Nuclear pore complex protein Nup205 (I79_007312), Cricetulus griseus

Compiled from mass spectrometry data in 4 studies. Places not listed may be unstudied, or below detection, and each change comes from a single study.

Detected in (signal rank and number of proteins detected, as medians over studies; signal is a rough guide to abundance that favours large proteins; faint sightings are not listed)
* CHO-K1GS cells	rank 310 of 4700 (1 study)
* CHO-K1 cells	rank 740 of 4400 (3 studies, 92 to 1300)

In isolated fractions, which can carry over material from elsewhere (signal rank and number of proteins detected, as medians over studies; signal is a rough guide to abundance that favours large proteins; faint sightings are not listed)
* CHO cells, subcellular fractions pooled	rank 740 of 4600 (1 study)